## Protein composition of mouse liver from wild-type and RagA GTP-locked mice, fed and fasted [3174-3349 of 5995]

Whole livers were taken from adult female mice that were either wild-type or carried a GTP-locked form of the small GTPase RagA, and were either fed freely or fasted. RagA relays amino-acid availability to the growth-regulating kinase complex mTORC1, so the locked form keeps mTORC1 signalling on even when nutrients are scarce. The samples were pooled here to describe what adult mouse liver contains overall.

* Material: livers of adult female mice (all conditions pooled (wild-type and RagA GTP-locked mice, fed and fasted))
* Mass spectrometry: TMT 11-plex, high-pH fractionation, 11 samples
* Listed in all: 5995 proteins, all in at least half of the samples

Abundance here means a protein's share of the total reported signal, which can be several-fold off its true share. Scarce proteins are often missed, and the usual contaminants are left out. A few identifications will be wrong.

3174. Washc1 (WASH complex subunit 1) [Q8VDD8]: 57 ppm
3175. Gtf3c4 (General transcription factor 3C polypeptide 4) [Q8BMQ2]: 57 ppm
3176. Retreg3 (Reticulophagy regulator 3) [Q9CQV4]: 57 ppm
3177. Cnot3 (CCR4-NOT transcription complex subunit 3) [Q8K0V4]: 57 ppm
3178. Myef2 (Myelin expression factor 2) [Q8C854]: 57 ppm
3179. Rps29 (Small ribosomal subunit protein uS14) [P62274]: 57 ppm
3180. Xrn1 (5'-3' exoribonuclease 1) [P97789]: 57 ppm
3181. Reps1 (RalBP1-associated Eps domain-containing protein 1) [O54916]: 57 ppm
3182. Phykpl (5-phosphohydroxy-L-lysine phospho-lyase) [Q8R1K4]: 57 ppm
3183. Abca3 (Phospholipid-transporting ATPase ABCA3) [Q8R420]: 57 ppm
3184. Wdr43 (WD repeat-containing protein 43) [Q6ZQL4]: 57 ppm
3185. Mcfd2 (Multiple coagulation factor deficiency protein 2 homolog) [Q8K5B2]: 57 ppm
3186. Ctsc (Dipeptidyl peptidase 1) [P97821]: 57 ppm
3187. Bcas3 (BCAS3 microtubule associated cell migration factor) [Q8CCN5]: 57 ppm
3188. Csrp3 (Cysteine and glycine-rich protein 3) [P50462]: 57 ppm
3189. Rraga/Rragb (Ras-related GTP-binding protein A) [Q80X95]: 57 ppm
3190. Srrm1 (Serine/arginine repetitive matrix protein 1) [Q52KI8]: 57 ppm
3191. Ppih (Peptidyl-prolyl cis-trans isomerase H) [Q9D868]: 57 ppm
3192. Snrpc (U1 small nuclear ribonucleoprotein C) [Q62241]: 56 ppm
3193. Mrpl40 (Large ribosomal subunit protein mL40) [Q9Z2Q5]: 56 ppm
3194. Mtfr1l (Mitochondrial fission regulator 1-like) [Q9CWE0]: 56 ppm
3195. Ddx18 (ATP-dependent RNA helicase DDX18) [Q8K363]: 56 ppm
3196. Pigk (GPI-anchor transamidase) [Q9CXY9]: 56 ppm
3197. Ppwd1 (Peptidylprolyl isomerase domain and WD repeat-containing protein 1) [Q8CEC6]: 56 ppm
3198. Hax1 (HCLS1-associated protein X-1) [O35387]: 56 ppm
3199. Mul1 (Mitochondrial ubiquitin ligase activator of NFKB 1) [Q8VCM5]: 56 ppm
3200. Osbpl11 (Oxysterol-binding protein-related protein 11) [Q8CI95]: 56 ppm
3201. Zbp1 (Z-DNA-binding protein 1) [Q9QY24]: 56 ppm
3202. Cr1l (Complement component receptor 1-like protein) [Q64735]: 56 ppm
3203. Dnajc19 (Mitochondrial import inner membrane translocase subunit TIM14) [Q9CQV7]: 56 ppm
3204. Ensa (Alpha-endosulfine) [P60840]: 56 ppm
3205. Map7 (Ensconsin) [O88735]: 56 ppm
3206. Arsb (Arylsulfatase B) [P50429]: 56 ppm
3207. Wtap (Pre-mRNA-splicing regulator WTAP) [Q9ER69]: 56 ppm
3208. Usp8 (Ubiquitin carboxyl-terminal hydrolase 8) [Q80U87]: 56 ppm
3209. Cybb (NADPH oxidase 2) [Q61093]: 56 ppm
3210. Hexim1 (Protein HEXIM1) [Q8R409]: 56 ppm
3211. Sos1 (Son of sevenless homolog 1) [Q62245]: 56 ppm
3212. Tprg1l (Tumor protein p63-regulated gene 1-like protein) [Q9DBS2]: 56 ppm
3213. Rela (Transcription factor p65) [Q04207]: 56 ppm
3214. Lgals3 (Galectin-3) [P16110]: 56 ppm
3215. Tram1 (Translocating chain-associated membrane protein 1) [Q91V04]: 56 ppm
3216. Wasl (Actin nucleation-promoting factor WASL) [Q91YD9]: 56 ppm
3217. Bnip1 (Vesicle transport protein SEC20) [Q6QD59]: 56 ppm
3218. Snrpb2 (U2 small nuclear ribonucleoprotein B'') [Q9CQI7]: 56 ppm
3219. Cdc40 (Pre-mRNA-processing factor 17) [Q9DC48]: 56 ppm
3220. Npc2 (NPC intracellular cholesterol transporter 2) [Q9Z0J0]: 56 ppm
3221. Tmem43 (Transmembrane protein 43) [Q9DBS1]: 55 ppm
3222. Qrsl1 (Glutamyl-tRNA(Gln) amidotransferase subunit A, mitochondrial) [Q9CZN8]: 55 ppm
3223. Vamp8 (Vesicle-associated membrane protein 8) [O70404]: 55 ppm
3224. Fastkd2 (FAST kinase domain-containing protein 2, mitochondrial) [Q922E6]: 55 ppm
3225. Chmp6 (Charged multivesicular body protein 6) [P0C0A3]: 55 ppm
3226. Sh3bgrl2 (SH3 domain-binding glutamic acid-rich-like protein 2) [Q8BG73]: 55 ppm
3227. Pi4k2a (Phosphatidylinositol 4-kinase type 2-alpha) [Q2TBE6]: 55 ppm
3228. Cwc22 (Pre-mRNA-splicing factor CWC22 homolog) [Q8C5N3]: 55 ppm
3229. Apoc3 (Apolipoprotein C-III) [P33622]: 55 ppm
3230. Hmgn2 (Non-histone chromosomal protein HMG-17) [P09602]: 55 ppm
3231. Plekho2 (Pleckstrin homology domain-containing family O member 2) [Q8K124]: 55 ppm
3232. Lsm2 (U6 snRNA-associated Sm-like protein LSm2) [O35900]: 55 ppm
3233. Vcam1 (Vascular cell adhesion protein 1) [P29533]: 55 ppm
3234. Chmp2a (Charged multivesicular body protein 2a) [Q9DB34]: 55 ppm
3235. Ints3 (Integrator complex subunit 3) [Q7TPD0]: 55 ppm
3236. Hlcs (Biotin--protein ligase) [Q920N2]: 55 ppm
3237. Trmt1l (tRNA (guanine(27)-N(2))-dimethyltransferase) [A2RSY6]: 55 ppm
3238. Pam16 (Mitochondrial import inner membrane translocase subunit TIM16) [Q9CQV1]: 55 ppm
3239. Cog5 (Conserved oligomeric Golgi complex subunit 5) [Q8C0L8]: 55 ppm
3240. Cfap20 (Cilia- and flagella-associated protein 20) [Q8BTU1]: 55 ppm
3241. Stat5a (Signal transducer and activator of transcription 5A) [P42230]: 55 ppm
3242. Spcs3 (Signal peptidase complex subunit 3) [Q6ZWQ7]: 55 ppm
3243. Ebag9 (Receptor-binding cancer antigen expressed on SiSo cells) [Q9D0V7]: 55 ppm
3244. Fam3c (Protein FAM3C) [Q91VU0]: 55 ppm
3245. Tpk1 (Thiamine pyrophosphokinase 1) [Q9R0M5]: 55 ppm
3246. Creld1 (Protein disulfide isomerase Creld1) [Q91XD7]: 55 ppm
3247. Vps4a (Vacuolar protein sorting-associated protein 4A) [Q8VEJ9]: 55 ppm
3248. Leo1 (RNA polymerase-associated protein LEO1) [Q5XJE5]: 55 ppm
3249. Wdr82 (WD repeat-containing protein 82) [Q8BFQ4]: 55 ppm
3250. Bgn (Biglycan) [P28653]: 55 ppm
3251. Ppp4r2 (Serine/threonine-protein phosphatase 4 regulatory subunit 2) [Q0VGB7]: 55 ppm
3252. Uevld (Ubiquitin-conjugating enzyme E2 variant 3) [Q3U1V6]: 55 ppm
3253. Aip (AH receptor-interacting protein) [O08915]: 55 ppm
3254. Fam210a (Protein FAM210A) [Q8BGY7]: 55 ppm
3255. Elovl5 (Very long chain fatty acid elongase 5) [Q8BHI7]: 54 ppm
3256. Mfap1b/Mfap1a (Microfibrillar-associated protein 1B) [C0HKD9]: 54 ppm
3257. Mrpl24 (Large ribosomal subunit protein uL24m) [Q9CQ06]: 54 ppm
3258. Lias (Lipoyl synthase, mitochondrial) [Q99M04]: 54 ppm
3259. Slc39a7 (Zinc transporter SLC39A7) [Q31125]: 54 ppm
3260. Itga6 (Integrin alpha-6) [Q61739]: 54 ppm
3261. Ube2i (SUMO-conjugating enzyme UBC9) [P63280]: 54 ppm
3262. Rabgap1 (Rab GTPase-activating protein 1) [A2AWA9]: 54 ppm
3263. Isca2 (Iron-sulfur cluster assembly 2 homolog, mitochondrial) [Q9DCB8]: 54 ppm
3264. Habp2 (Factor VII-activating protease) [Q8K0D2]: 54 ppm
3265. Pmvk (Phosphomevalonate kinase) [Q9D1G2]: 54 ppm
3266. Mbd3 (Methyl-CpG-binding domain protein 3) [Q9Z2D8]: 54 ppm
3267. Tmem256 (Transmembrane protein 256) [Q5F285]: 54 ppm
3268. Polr2c (DNA-directed RNA polymerase II subunit RPB3) [P97760]: 54 ppm
3269. Ncbp1 (Nuclear cap-binding protein subunit 1) [Q3UYV9]: 54 ppm
3270. Ncoa5 (Nuclear receptor coactivator 5) [Q91W39]: 54 ppm
3271. Hmga1 (High mobility group protein HMG-I/HMG-Y) [P17095]: 54 ppm
3272. Mrpl49 (Large ribosomal subunit protein mL49) [Q9CQ40]: 54 ppm
3273. Znf207 (BUB3-interacting and GLEBS motif-containing protein ZNF207) [Q9JMD0]: 54 ppm
3274. Paip1 (Polyadenylate-binding protein-interacting protein 1) [Q8VE62]: 54 ppm
3275. Cd38 (ADP-ribosyl cyclase/cyclic ADP-ribose hydrolase 1) [P56528]: 54 ppm
3276. Pld4 (5'-3' exonuclease PLD4) [Q8BG07]: 54 ppm
3277. Golph3 (Golgi phosphoprotein 3) [Q9CRA5]: 54 ppm
3278. Rhot2 (Mitochondrial Rho GTPase 2) [Q8JZN7]: 54 ppm
3279. Ppm1k (Protein phosphatase Mn(2+)-dependent 1K) [Q8BXN7]: 54 ppm
3280. Psmb9 (Proteasome subunit beta type-9) [P28076]: 54 ppm
3281. Nmnat3 (Nicotinamide/nicotinic acid mononucleotide adenylyltransferase 3) [Q99JR6]: 54 ppm
3282. Arhgef10l (Rho guanine nucleotide exchange factor 10-like protein) [A2AWP8]: 54 ppm
3283. Necap1 (Adaptin ear-binding coat-associated protein 1) [Q9CR95]: 54 ppm
3284. Sema4g (Semaphorin-4G) [Q9WUH7]: 54 ppm
3285. Myl12b (Myosin regulatory light chain 12B) [Q3THE2]: 54 ppm
3286. Clec3b (Tetranectin) [P43025]: 54 ppm
3287. Itga2b (Integrin alpha-IIb) [Q9QUM0]: 54 ppm
3288. Eif4e2 (Eukaryotic translation initiation factor 4E type 2) [Q8BMB3]: 54 ppm
3289. Hmox1 (Heme oxygenase 1) [P14901]: 53 ppm
3290. Eng (Endoglin) [Q63961]: 53 ppm
3291. Luc7l (Putative RNA-binding protein Luc7-like 1) [Q9CYI4]: 53 ppm
3292. Pitpnc1 (Cytoplasmic phosphatidylinositol transfer protein 1) [Q8K4R4]: 53 ppm
3293. Dhx58 (ATP-dependent RNA helicase DHX58) [Q99J87]: 53 ppm
3294. Mrpl21 (Large ribosomal subunit protein bL21m) [Q9D1N9]: 53 ppm
3295. Rad50 (DNA repair protein RAD50) [P70388]: 53 ppm
3296. Chtop (Chromatin target of PRMT1 protein) [Q9CY57]: 53 ppm
3297. H2-D1 (H-2 class I histocompatibility antigen, D-B alpha chain) [P01899]: 53 ppm
3298. Rps28 (Small ribosomal subunit protein eS28) [P62858]: 53 ppm
3299. RtcA (RNA 3'-terminal phosphate cyclase) [Q9D7H3]: 53 ppm
3300. Ahsa2 (Activator of 90 kDa heat shock protein ATPase homolog 2) [Q8N9S3]: 53 ppm
3301. Sbno1 (Protein strawberry notch homolog 1) [Q689Z5]: 53 ppm
3302. Atp6v1g1 (V-type proton ATPase subunit G 1) [Q9CR51]: 53 ppm
3303. Atp5if1 (ATPase inhibitor, mitochondrial) [O35143]: 53 ppm
3304. Susd2 (Sushi domain-containing protein 2) [Q9DBX3]: 53 ppm
3305. Cbr3 (Carbonyl reductase [NADPH] 3) [Q8K354]: 53 ppm
3306. Pi4kb (Phosphatidylinositol 4-kinase beta) [Q8BKC8]: 53 ppm
3307. Cryzl1 (Quinone oxidoreductase-like protein 1) [Q921W4]: 53 ppm
3308. Kif2a (Kinesin-like protein KIF2A) [P28740]: 53 ppm
3309. Lemd2 (LEM domain-containing protein 2) [Q6DVA0]: 53 ppm
3310. Atp9a (Probable phospholipid-transporting ATPase IIA) [O70228]: 53 ppm
3311. Toe1 (Target of EGR1 protein 1) [Q9D2E2]: 53 ppm
3312. Vti1b (Vesicle transport through interaction with t-SNAREs homolog 1B) [O88384]: 53 ppm
3313. Pnkp (Bifunctional polynucleotide phosphatase/kinase) [Q9JLV6]: 53 ppm
3314. Carhsp1 (Calcium-regulated heat stable protein 1) [Q9CR86]: 53 ppm
3315. Nup35 (Nucleoporin NUP35) [Q8R4R6]: 53 ppm
3316. Exoc3 (Exocyst complex component 3) [Q6KAR6]: 53 ppm
3317. Oxct1 (Succinyl-CoA:3-ketoacid coenzyme A transferase 1, mitochondrial) [Q9D0K2]: 53 ppm
3318. Slc16a7 (Monocarboxylate transporter 2) [O70451]: 53 ppm
3319. Lrrfip2 (Leucine-rich repeat flightless-interacting protein 2) [Q91WK0]: 53 ppm
3320. Slco2a1 (Solute carrier organic anion transporter family member 2A1) [Q9EPT5]: 53 ppm
3321. Hacd2 (Very-long-chain (3R)-3-hydroxyacyl-CoA dehydratase 2) [Q9D3B1]: 53 ppm
3322. Sdr39u1 (Epimerase family protein SDR39U1) [Q5M8N4]: 53 ppm
3323. Snrpg (Small nuclear ribonucleoprotein G) [P62309]: 53 ppm
3324. Naa30 (N-alpha-acetyltransferase 30) [Q8CES0]: 52 ppm
3325. Selenof (Selenoprotein F) [Q9ERR7]: 52 ppm
3326. Tmem33 (Transmembrane protein 33) [Q9CR67]: 52 ppm
3327. Dbr1 (Lariat debranching enzyme) [Q923B1]: 52 ppm
3328. Dap (Death-associated protein 1) [Q91XC8]: 52 ppm
3329. Arl8b (ADP-ribosylation factor-like protein 8B) [Q9CQW2]: 52 ppm
3330. Ccdc91 (Coiled-coil domain-containing protein 91) [Q9D8L5]: 52 ppm
3331. Hycc2 (Hyccin 2) [Q8C729]: 52 ppm
3332. Snx17 (Sorting nexin-17) [Q8BVL3]: 52 ppm
3333. Tm9sf1 (Transmembrane 9 superfamily member 1) [Q9DBU0]: 52 ppm
3334. Pithd1 (PITH domain-containing protein 1) [Q8BWR2]: 52 ppm
3335. Ldah (Lipid droplet-associated hydrolase) [Q8BVA5]: 52 ppm
3336. Bud23 (18S rRNA (guanine-N(7))-methyltransferase) [Q9CY21]: 52 ppm
3337. Mlxipl (Carbohydrate-responsive element-binding protein) [Q99MZ3]: 52 ppm
3338. Rragc (Ras-related GTP-binding protein C) [Q99K70]: 52 ppm
3339. Ubxn7 (UBX domain-containing protein 7) [Q6P5G6]: 52 ppm
3340. Cwf19l1 (CWF19-like protein 1) [Q8CI33]: 52 ppm
3341. Trrap (Transformation/transcription domain-associated protein) [Q80YV3]: 52 ppm
3342. Mrpl9 (Large ribosomal subunit protein bL9m) [Q99N94]: 52 ppm
3343. Ncbp3 (Nuclear cap-binding protein subunit 3) [Q8BZR9]: 52 ppm
3344. Pyhin1 (Pyrin and HIN domain-containing protein 1) [Q8BV49]: 52 ppm
3345. Frg1 (Protein FRG1) [P97376]: 52 ppm
3346. Prrc2b (Protein PRRC2B) [Q7TPM1]: 52 ppm
3347. Sqstm1 (Sequestosome-1) [Q64337]: 52 ppm
3348. Fbxo4 (F-box only protein 4) [Q8CHQ0]: 52 ppm
3349. Dock5 (Dedicator of cytokinesis protein 5) [B2RY04]: 52 ppm